== Mondo LD38259p, Drosophila melanogaster ==

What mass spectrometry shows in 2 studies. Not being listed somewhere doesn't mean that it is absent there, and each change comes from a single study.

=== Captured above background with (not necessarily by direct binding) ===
NeutrAvidin pull-downs of biotinylated proteins from fat body of Drosophila melanogaster larvae 6 h after wing imaginal disc ablation; cytosolic V5-TurboID vs lacZ without TurboID: 17-fold (n=3)
NeutrAvidin pull-downs of biotinylated proteins from fat body of Drosophila melanogaster larvae 0 h after wing imaginal disc ablation; cytosolic V5-TurboID vs lacZ without TurboID: 12-fold (n=3)
NeutrAvidin pull-downs of biotinylated proteins from fat body of non-ablated Drosophila melanogaster larvae, sampled at the 0 h time point; cytosolic V5-TurboID vs lacZ without TurboID: 8.8-fold (n=3)
nucleic acid affinity pull-downs from lysates of Drosophila melanogaster S2 cells; double-stranded ISD vs single-stranded ISD DNA: 6.2-fold (n=3)